== NKRF, NFKB repressing factor in Chlorocebus sabaeus [A0A0D9S0H2] ==

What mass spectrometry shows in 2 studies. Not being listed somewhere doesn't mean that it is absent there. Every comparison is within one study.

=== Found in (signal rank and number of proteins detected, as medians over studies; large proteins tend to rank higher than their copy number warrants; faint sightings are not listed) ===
- COS-7 cells; rank 2100 of 7900 (1 study)
- Vero E6 cells (Chlorocebus sabaeus with Severe acute respiratory syndrome coronavirus 2); rank 2700 of 6100 (1 study)
- Vero E6 cells; rank 2900 of 6100 (1 study)